# lysA (Diaminopimelate decarboxylase), Clostridioides difficile

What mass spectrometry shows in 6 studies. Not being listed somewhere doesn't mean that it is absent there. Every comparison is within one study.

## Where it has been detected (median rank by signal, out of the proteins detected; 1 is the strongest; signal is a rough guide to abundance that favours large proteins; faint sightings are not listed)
* cultured cells [#660 of 1600 (3 studies, 500 to 1000)]
* spores [#660 of 1100 (1 study)]
* cultured cells (Clostridioides difficile with Agathobacter rectalis) [#940 of 1700 (1 study)]

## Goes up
* co-culture with Bifidobacterium longum (separated by transwell membrane, 10 h) vs monoculture — Clostridioides difficile ATCC 9689 cells grown in RCM medium in a transwell bottom chamber — 1.6-fold (n=4)

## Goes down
* spores vs vegetative cells — spores of Clostridioides difficile 630 vs vegetative cells of Clostridioides difficile 630 grown in culture — 5.4-fold (n=3)